# PPM1H, Protein phosphatase, Mg2+/Mn2+ dependent 1H, Macaca mulatta

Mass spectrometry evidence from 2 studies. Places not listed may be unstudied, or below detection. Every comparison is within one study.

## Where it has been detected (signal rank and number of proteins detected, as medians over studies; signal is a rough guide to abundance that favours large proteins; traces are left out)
dorsolateral prefrontal cortex  rank 600 of 1100 (1 study)
primary visual cortex  rank 760 of 1200 (1 study)
entorhinal cortex  rank 830 of 1300 (1 study)
hippocampus  rank 1900 of 5800 (1 study)
frontal pole  rank 2300 of 6000 (1 study)
hypothalamus  rank 2400 of 6100 (1 study)
aortic arch  rank 2900 of 4800 (1 study)